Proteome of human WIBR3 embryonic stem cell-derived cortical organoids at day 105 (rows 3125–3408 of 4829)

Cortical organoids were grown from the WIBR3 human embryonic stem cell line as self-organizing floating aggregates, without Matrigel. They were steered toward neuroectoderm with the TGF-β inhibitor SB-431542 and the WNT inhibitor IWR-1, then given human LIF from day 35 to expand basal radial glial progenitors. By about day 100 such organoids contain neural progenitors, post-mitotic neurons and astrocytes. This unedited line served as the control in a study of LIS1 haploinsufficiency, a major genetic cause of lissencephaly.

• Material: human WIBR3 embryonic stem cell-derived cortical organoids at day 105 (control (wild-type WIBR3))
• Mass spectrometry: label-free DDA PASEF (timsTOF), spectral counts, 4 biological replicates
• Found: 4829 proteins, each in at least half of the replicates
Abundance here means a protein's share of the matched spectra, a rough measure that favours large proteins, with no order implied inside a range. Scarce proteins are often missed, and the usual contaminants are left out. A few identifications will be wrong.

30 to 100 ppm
AARSD1 (Alanyl-tRNA editing protein Aarsd1); ABCC4 (ATP-binding cassette sub-family C member 4); ACSS3 (Acyl-CoA synthetase short-chain family member 3, mitochondrial); ACTBL2 (Beta-actin-like protein 2); ADGRL3 (Adhesion G protein-coupled receptor L3); AGO3 (Protein argonaute-3); AGPAT3 (1-acyl-sn-glycerol-3-phosphate acyltransferase gamma); AGPAT5 (1-acyl-sn-glycerol-3-phosphate acyltransferase epsilon); AHNAK2 (Protein AHNAK2); ANAPC7 (Anaphase-promoting complex subunit 7); ANTXR1 (Anthrax toxin receptor 1); AP3M2 (AP-3 complex subunit mu-2); AP5Z1 (AP-5 complex subunit zeta-1); APIP (Methylthioribulose-1-phosphate dehydratase); AQP1 (Aquaporin-1); AQR (RNA helicase aquarius); ARHGAP17 (Rho GTPase-activating protein 17); ARHGEF1 (Rho guanine nucleotide exchange factor 1); ARL1 (ADP-ribosylation factor-like protein 1); ARMCX2 (Armadillo repeat-containing X-linked protein 2); ARPP19 (cAMP-regulated phosphoprotein 19); ATAD1 (Outer mitochondrial transmembrane helix translocase); ATE1 (Arginyl-tRNA--protein transferase 1); ATOX1 (Copper transport protein ATOX1).
ATP5IF1 (ATPase inhibitor, mitochondrial); BCAS3 (BCAS3 microtubule associated cell migration factor); BCR (Breakpoint cluster region protein); BOD1L1 (Biorientation of chromosomes in cell division protein 1-like 1); BORCS5 (BLOC-1-related complex subunit 5); BORCS6 (BLOC-1-related complex subunit 6); C1QTNF5 (Complement C1q tumor necrosis factor-related protein 5); C2orf49 (Ashwin); CAMLG (Guided entry of tail-anchored proteins factor CAMLG); CAMSAP3 (Calmodulin-regulated spectrin-associated protein 3); CBLN1 (Cerebellin-1); CD200 (OX-2 membrane glycoprotein); CD81 (CD81 antigen); CD82 (CD82 antigen); CDC16 (Cell division cycle protein 16 homolog); CDKN1B (Cyclin-dependent kinase inhibitor 1B); CEP97 (Centrosomal protein of 97 kDa); CFL2 (Cofilin-2); CLPTM1L (Lipid scramblase CLPTM1L); CNN2 (Calponin-2); COG6 (Conserved oligomeric Golgi complex subunit 6); COMMD1 (COMM domain-containing protein 1); CORO2B (Coronin-2B); CPOX (Oxygen-dependent coproporphyrinogen-III oxidase, mitochondrial).
CPPED1 (Serine/threonine-protein phosphatase CPPED1); CPSF4 (Cleavage and polyadenylation specificity factor subunit 4); CROCC (Rootletin); CROT (Peroxisomal carnitine O-octanoyltransferase); CTSA (Lysosomal protective protein); CYTH2 (Cytohesin-2); DAD1 (Dolichyl-diphosphooligosaccharide--protein glycosyltransferase subunit DAD1); DCAF7 (DDB1- and CUL4-associated factor 7); DCTN6 (Dynactin subunit 6); DDX19B (ATP-dependent RNA helicase DDX19B); DENND10 (DENN domain-containing protein 10); DHX16 (Pre-mRNA-splicing factor ATP-dependent RNA helicase DHX16); DHX29 (ATP-dependent RNA helicase DHX29); DIP2A (Disco-interacting protein 2 homolog A); DNAJB4 (DnaJ homolog subfamily B member 4); DYRK1A (Dual specificity tyrosine-phosphorylation-regulated kinase 1A); EDF1 (Endothelial differentiation-related factor 1); EGFR (Epidermal growth factor receptor); EGLN1 (Egl nine homolog 1); EVL (Ena/VASP-like protein); FAH (Fumarylacetoacetase); FAM114A1 (Protein NOXP20); FERRY3 (Ferry endosomal RAB5 effector complex subunit 3); GATD1 (Glutamine amidotransferase-like class 1 domain-containing protein 1).
GET1 (Guided entry of tail-anchored proteins factor 1); GLMN (Glomulin); GNAI1 (Guanine nucleotide-binding protein G(i) subunit alpha-1); GNE (Bifunctional UDP-N-acetylglucosamine 2-epimerase/N-acetylmannosamine kinase); GNL3 (Guanine nucleotide-binding protein-like 3); GPRASP2 (G-protein coupled receptor-associated sorting protein 2); GTF3C1 (General transcription factor 3C polypeptide 1); H1-3 (Histone H1.3); H2AZ1 (Histone H2A.Z); HARS2 (Histidine--tRNA ligase, mitochondrial); HAT1 (Histone acetyltransferase type B catalytic subunit); HDAC1 (Histone deacetylase 1); HLA-B (HLA class I histocompatibility antigen, B alpha chain); HMG20A (High mobility group protein 20A); HMGA2 (High mobility group protein HMGI-C); HMGN3 (High mobility group nucleosome-binding domain-containing protein 3); HMGN4 (High mobility group nucleosome-binding domain-containing protein 4); HS2ST1 (Heparan sulfate 2-O-sulfotransferase 1); HYI (Putative hydroxypyruvate isomerase); IBA57 (Iron-sulfur cluster assembly factor IBA57, mitochondrial); IFIT1 (Antiviral innate immune response effector IFIT1); IFIT3 (Interferon-induced protein with tetratricopeptide repeats 3); IFT122 (Intraflagellar transport protein 122 homolog); ILK (Scaffold protein ILK).
IPO8 (Importin-8); ITCH (E3 ubiquitin-protein ligase Itchy homolog); ITGA7 (Integrin alpha-7); ITGB8 (Integrin beta-8); JAM2 (Junctional adhesion molecule B); JAM3 (Junctional adhesion molecule C); JMJD6 (Bifunctional arginine demethylase and lysyl-hydroxylase JMJD6); KAZN (Kazrin); KDSR (3-ketodihydrosphingosine reductase); KIAA0513 (Uncharacterized protein KIAA0513); KIF1B (Kinesin-like protein KIF1B); KLC2 (Kinesin light chain 2); KLHL41 (Kelch-like protein 41); LAMA5 (Laminin subunit alpha-5); LAMP1 (Lysosome-associated membrane glycoprotein 1); LGALSL (Galectin-related protein); LRRC20 (Leucine-rich repeat-containing protein 20); LSM12 (Protein LSM12); LUC7L (Putative RNA-binding protein Luc7-like 1); MAGED1 (Melanoma-associated antigen D1); MAGI1 (Membrane-associated guanylate kinase, WW and PDZ domain-containing protein 1); MAPK10 (Mitogen-activated protein kinase 10); MARK1 (Serine/threonine-protein kinase MARK1); MBD3 (Methyl-CpG-binding domain protein 3).
METAP2 (Methionine aminopeptidase 2); MEX3A (RNA-binding protein MEX3A); MICAL1 ([F-actin]-monooxygenase MICAL1); MICOS13 (MICOS complex subunit MIC13); MLLT11 (Protein AF1q); MMS19 (MMS19 nucleotide excision repair protein homolog); MOB4 (MOB-like protein phocein); MRPL24 (Large ribosomal subunit protein uL24m); MRPL4 (Large ribosomal subunit protein uL4m); MRPL48 (Large ribosomal subunit protein mL48); MRPS26 (Small ribosomal subunit protein mS26); MRPS35 (Small ribosomal subunit protein mS35); MTIF2 (Translation initiation factor IF-2, mitochondrial); MTIF3 (Translation initiation factor IF-3, mitochondrial); MTMR2 (Phosphatidylinositol-3,5-bisphosphate 3-phosphatase MTMR2); NAA10 (N-alpha-acetyltransferase 10); NAT14 (Probable N-acetyltransferase 14); NCBP2 (Nuclear cap-binding protein subunit 2); NDUFA11 (NADH dehydrogenase [ubiquinone] 1 alpha subcomplex subunit 11); NDUFAF4 (NADH dehydrogenase [ubiquinone] 1 alpha subcomplex assembly factor 4); NDUFB7 (NADH dehydrogenase [ubiquinone] 1 beta subcomplex subunit 7); NDUFS5 (NADH dehydrogenase [ubiquinone] iron-sulfur protein 5); NDUFS7 (NADH dehydrogenase [ubiquinone] iron-sulfur protein 7, mitochondrial); NECTIN1 (Nectin-1).
NFYC (Nuclear transcription factor Y subunit gamma); NIBAN1 (Protein Niban 1); NIPA1 (Magnesium transporter NIPA1); NIPBL (Nipped-B-like protein); NIPSNAP2 (Protein NipSnap homolog 2); NOL9 (Polynucleotide 5'-hydroxyl-kinase NOL9); NRF1 (Nuclear respiratory factor 1); NUDT1 (Oxidized purine nucleoside triphosphate hydrolase); NUDT9 (ADP-ribose pyrophosphatase, mitochondrial); NUP58 (Nucleoporin p58/p45); OPHN1 (Oligophrenin-1); ORMDL2 (ORM1-like protein 2); OS9 (Protein OS-9); OSBPL11 (Oxysterol-binding protein-related protein 11); OSBPL2 (Oxysterol-binding protein-related protein 2); PARD3 (Partitioning defective 3 homolog); PARS2 (Probable proline--tRNA ligase, mitochondrial); PAXBP1 (PAX3- and PAX7-binding protein 1); PCID2 (PCI domain-containing protein 2); PDE1C (Dual specificity calcium/calmodulin-dependent 3',5'-cyclic nucleotide phosphodiesterase 1C); PDK1 ([Pyruvate dehydrogenase (acetyl-transferring)] kinase isozyme 1, mitochondrial); PDLIM3 (PDZ and LIM domain protein 3); PGAM5 (Serine/threonine-protein phosphatase PGAM5, mitochondrial); PGP (Glycerol-3-phosphate phosphatase).
PHF10 (PHD finger protein 10); PHF2 (Lysine-specific demethylase PHF2); PHLDB1 (Pleckstrin homology-like domain family B member 1); PI4K2A (Phosphatidylinositol 4-kinase type 2-alpha); PIP4K2A (Phosphatidylinositol 5-phosphate 4-kinase type-2 alpha); PIP4K2C (Phosphatidylinositol 5-phosphate 4-kinase type-2 gamma); PJA2 (E3 ubiquitin-protein ligase Praja-2); PLCL1 (Inactive phospholipase C-like protein 1); PLOD2 (Procollagen-lysine,2-oxoglutarate 5-dioxygenase 2); PLPBP (Pyridoxal phosphate homeostasis protein); PLXDC2 (Plexin domain-containing protein 2); PMM2 (Phosphomannomutase 2); PMP2 (Myelin P2 protein); PNKP (Bifunctional polynucleotide phosphatase/kinase); POGLUT3 (Protein O-glucosyltransferase 3); POMT1 (Protein O-mannosyl-transferase 1); POU3F2 (POU domain, class 3, transcription factor 2); PPIG (Peptidyl-prolyl cis-trans isomerase G); PPM1F (Protein phosphatase 1F); PPOX (Protoporphyrinogen oxidase); PPP1R14C (Protein phosphatase 1 regulatory subunit 14C); PPP2R2D (Serine/threonine-protein phosphatase 2A 55 kDa regulatory subunit B delta isoform); PPP2R5C (Serine/threonine-protein phosphatase 2A 56 kDa regulatory subunit gamma isoform); PPWD1 (Peptidylprolyl isomerase domain and WD repeat-containing protein 1).
PRKCI (Protein kinase C iota type); PRPF4 (U4/U6 small nuclear ribonucleoprotein Prp4); PRTFDC1 (Phosphoribosyltransferase domain-containing protein 1); PSD3 (PH and SEC7 domain-containing protein 3); PSMB8 (Proteasome subunit beta type-8); PSME3IP1 (PSME3-interacting protein); PTDSS1 (Phosphatidylserine synthase 1); PTPN9 (Tyrosine-protein phosphatase non-receptor type 9); RAB13 (Ras-related protein Rab-13); RAB3B (Ras-related protein Rab-3B); RAB4B (Ras-related protein Rab-4B); RABGGTA (Geranylgeranyl transferase type-2 subunit alpha); RABIF (Guanine nucleotide exchange factor MSS4); RABL2A (Rab-like protein 2A); RAVER1 (Ribonucleoprotein PTB-binding 1); RBBP6 (E3 ubiquitin-protein ligase RBBP6); RBM17 (Splicing factor 45); RNF31 (E3 ubiquitin-protein ligase RNF31); RPP30 (Ribonuclease P protein subunit p30); RPRD1A (Regulation of nuclear pre-mRNA domain-containing protein 1A); RPS15 (Small ribosomal subunit protein uS19); RPS23 (Small ribosomal subunit protein uS12); RTCA (RNA 3'-terminal phosphate cyclase); S100A8 (Protein S100-A8).
SCAF8 (SR-related and CTD-associated factor 8); SCAMP2 (Secretory carrier-associated membrane protein 2); SCFD2 (Sec1 family domain-containing protein 2); SCRN2 (Secernin-2); SDK2 (Protein sidekick-2); SDR39U1 (Epimerase family protein SDR39U1); SF3B5 (Splicing factor 3B subunit 5); SH3BP4 (SH3 domain-binding protein 4); SLC16A3 (Monocarboxylate transporter 4); SLC35F6 (Solute carrier family 35 member F6); SMOC1 (SPARC-related modular calcium-binding protein 1); SNRPF (Small nuclear ribonucleoprotein F); SNU13 (NHP2-like protein 1); SNX30 (Sorting nexin-30); STK11IP (Serine/threonine-protein kinase 11-interacting protein); STMN2 (Stathmin-2); SUN1 (SUN domain-containing protein 1); SYNGR3 (Synaptogyrin-3); TATDN1 (Deoxyribonuclease TATDN1); TAX1BP1 (Tax1-binding protein 1); TBC1D24 (TBC1 domain family member 24); TBC1D5 (TBC1 domain family member 5); TFIP11 (Tuftelin-interacting protein 11); THOC1 (THO complex subunit 1).
TIMM10 (Mitochondrial import inner membrane translocase subunit Tim10); TM7SF2 (Delta(14)-sterol reductase TM7SF2); TMCO1 (Calcium load-activated calcium channel); TMED5 (Transmembrane emp24 domain-containing protein 5); TMEM11 (Transmembrane protein 11, mitochondrial); TMEM163 (Transmembrane protein 163); TMEM201 (Transmembrane protein 201); TMEM47 (Transmembrane protein 47); TMEM70 (Transmembrane protein 70, mitochondrial); TOX4 (TOX high mobility group box family member 4); TP53BP2 (Apoptosis-stimulating of p53 protein 2); TPBG (Trophoblast glycoprotein); TRAM1 (Translocating chain-associated membrane protein 1); TRAPPC12 (Trafficking protein particle complex subunit 12); TRIM9 (E3 ubiquitin-protein ligase TRIM9); TRIP10 (Cdc42-interacting protein 4); TSC22D1 (TSC22 domain family protein 1); TTC21B (Tetratricopeptide repeat protein 21B); TXLNG (Gamma-taxilin); UFC1 (Ubiquitin-fold modifier-conjugating enzyme 1); UFM1 (Ubiquitin-fold modifier 1); UNC45A (Protein unc-45 homolog A); UNK (RING finger protein unkempt homolog); VARS2 (Valine--tRNA ligase, mitochondrial).
VIRMA (Protein virilizer homolog); VPS13D (Intermembrane lipid transfer protein VPS13D); VPS25 (Vacuolar protein-sorting-associated protein 25); VPS29 (Vacuolar protein sorting-associated protein 29); VPS39 (Vam6/Vps39-like protein); WASHC2A (WASH complex subunit 2A); WASL (Actin nucleation-promoting factor WASL); WDR19 (WD repeat-containing protein 19); XIAP (E3 ubiquitin-protein ligase XIAP); XRCC1 (DNA repair protein XRCC1); YARS2 (Tyrosine--tRNA ligase, mitochondrial); YBX3 (Y-box-binding protein 3); YIF1B (Protein YIF1B); YME1L1 (ATP-dependent zinc metalloprotease YME1L1); YTHDC1 (YTH domain-containing protein 1); ZCCHC8 (Zinc finger CCHC domain-containing protein 8); ZFYVE1 (Zinc finger FYVE domain-containing protein 1); ZIC1 (Zinc finger protein ZIC 1); ZNF362 (Zinc finger protein 362); ZNF629 (Zinc finger protein 629).